Title: Proteins co-purifying with the IRGQ–GABARAPL2 complex in starved, bafilomycin-treated human HEK293T cells

IRGQ is an autophagy receptor that binds the ATG8-family protein GABARAPL2 through a highly selective LIR motif. IRGQ and GABARAPL2 were each fused to one half of Venus, so the fluorescent protein forms only when the two associate. A GFP-trap nanobody then captures the complex. These cells were starved in EBSS with bafilomycin A1, which blocks lysosomal degradation so that autophagic structures build up. The pull-downs are compared with an untreated Venus-fragment control, so the comparison differs in treatment as well as in bait.

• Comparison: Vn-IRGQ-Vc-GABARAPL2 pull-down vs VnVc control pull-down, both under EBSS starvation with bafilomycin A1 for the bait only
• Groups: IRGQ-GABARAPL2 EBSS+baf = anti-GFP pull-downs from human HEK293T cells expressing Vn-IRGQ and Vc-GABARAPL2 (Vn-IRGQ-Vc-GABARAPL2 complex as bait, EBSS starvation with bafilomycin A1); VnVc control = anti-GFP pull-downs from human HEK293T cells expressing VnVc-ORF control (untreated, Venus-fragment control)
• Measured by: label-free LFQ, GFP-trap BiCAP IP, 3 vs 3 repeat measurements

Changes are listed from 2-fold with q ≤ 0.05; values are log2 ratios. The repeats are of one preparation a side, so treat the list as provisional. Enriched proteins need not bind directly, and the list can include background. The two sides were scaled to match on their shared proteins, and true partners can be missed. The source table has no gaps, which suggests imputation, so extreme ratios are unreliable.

Of 2490 proteins tested, 9 were enriched.

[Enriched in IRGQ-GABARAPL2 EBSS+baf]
• GABARAPL2 [P60520]: +12.2, 3/3 agree
• IRGQ [Q8WZA9]: +11.3, 3/3 agree
• MAP1LC3B/MAP1LC3B2 [Q9GZQ8]: +9.6, 3/3 agree
• MAOB [P27338]: +6.5, 3/3 agree
• TXN2 [Q99757]: +4.6, 3/3 agree
• UQCRQ [O14949]: +4.2, 3/3 agree
• ATG3 [Q9NT62]: +3.7, 3/3 agree
• RPA3 [P35244]: +3.6, 3/3 agree
• DNAJC10 [Q8IXB1]: +3.1, 3/3 agree

LC3B and ATG3 are again enriched with the complex, consistent with a role in ATG8 lipidation. TXN2 and DNAJC10 are mitochondrial and ER proteins with no established autophagy role, and they may be background binders.